# pcm, Protein-L-isoaspartate O-methyltransferase in Pseudomonas putida [Q88MF0]

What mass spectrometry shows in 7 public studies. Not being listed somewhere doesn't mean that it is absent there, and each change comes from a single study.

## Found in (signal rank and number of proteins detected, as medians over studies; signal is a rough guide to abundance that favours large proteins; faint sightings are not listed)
- cultured cells | rank 1200 of 2400 (6 studies, 680 to 1400)

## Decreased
- Pseudomonas putida KT2440 engineered strain 2595 | 24 h vs 8 h in deepwell plates | 1.5x (n=3)
- Pseudomonas putida KT2440 CRISPRi strains engineered for isoprenol production | CRISPRi PP_0368+PP_0751+PP_0812 vs control strain | 5.2x (n=3)